== Gallus gallus MMP15 ZnMc domain-containing protein ==

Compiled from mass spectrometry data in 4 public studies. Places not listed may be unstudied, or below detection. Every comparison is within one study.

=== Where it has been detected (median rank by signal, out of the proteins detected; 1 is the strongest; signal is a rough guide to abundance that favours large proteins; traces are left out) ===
• chondrogenic micromass culture; rank 2300 of 5900 (1 study)
• midbrain; rank 2300 of 5800 (1 study)
• brain; rank 3800 of 6300 (1 study)

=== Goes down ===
• day 15 vs day 1 of chondrogenic culture, in chondrogenic micromass cultures from chicken embryonic limb bud chondroprogenitor cells: 2× (n=3)

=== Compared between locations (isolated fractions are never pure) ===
• migrasomes (collagen) vs cell body, in Gallus gallus embryo cells: 2.4× higher (n=3)
• migrasomes (trypsin) vs cell body, in Gallus gallus embryo cells: 2× higher (n=2)